== At3g17365 S-adenosyl-L-methionine-dependent methyltransferases superfamily protein in Arabidopsis thaliana ==

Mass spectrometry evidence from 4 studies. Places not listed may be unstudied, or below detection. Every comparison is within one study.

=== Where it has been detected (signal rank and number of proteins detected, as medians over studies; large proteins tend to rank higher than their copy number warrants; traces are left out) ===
seedling | rank 3400 of 5800 (1 study)
seed | rank 4500 of 7800 (1 study)

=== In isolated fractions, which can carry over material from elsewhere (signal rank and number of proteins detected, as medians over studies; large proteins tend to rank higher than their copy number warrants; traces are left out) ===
cell suspension culture, soluble fraction | rank 1400 of 6000 (1 study)

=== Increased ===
nitrogen starvation vs control with nitrogen, in atg7 knockout, in Arabidopsis thaliana plants: quantified only in atg7 N starvation (n=4)
nitrogen starvation vs control with nitrogen, in atg8 nine-gene mutant, in Arabidopsis thaliana plants: 3.9x (n=4)